## Sperm-specific class P protein 16 (ssp-16), Caenorhabditis elegans

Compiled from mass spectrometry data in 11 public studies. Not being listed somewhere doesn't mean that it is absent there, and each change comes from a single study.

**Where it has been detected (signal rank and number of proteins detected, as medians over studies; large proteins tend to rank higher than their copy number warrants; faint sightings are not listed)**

- whole organism [#890 of 4500 (3 studies, 880 to 2400)]
- whole body [#1800 of 5100 (4 studies, 740 to 3300)]
- whole animal [#2100 of 4300 (1 study)]

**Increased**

- adult day 10 vs adult day 1, in single whole adult Caenorhabditis elegans worms: quantified only in Day 10 (n=10)
- adult day 10 vs adult day 5, in single whole adult Caenorhabditis elegans worms: quantified only in Day 10 (n=10)
- added Hsp17 vs no added chaperone, in soluble fraction of lysate from non-synchronized hsp-17 deletion Caenorhabditis elegans heated at 37 °C: 1.8× (n=4)
- daf-2(e1370) vs wild type, both at day 15 of adulthood, in whole adult C. elegans worms: 2.4× (n=4)

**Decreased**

- day 6 vs day 0, wild type, in insoluble protein aggregates from Caenorhabditis elegans: quantified only in wt D0 (n=3)
- day 5 vs day 1 of adulthood, wild type, in whole adult C. elegans worms: 1.5× (n=4)
- day 15 vs day 1 of adulthood, wild type, in whole adult C. elegans worms: 2.8× (n=4)
- adult day 12 vs adult day 2, both control RNAi, in whole adult Caenorhabditis elegans worms fed E. coli HT115: quantified only in control day 2 (n=5)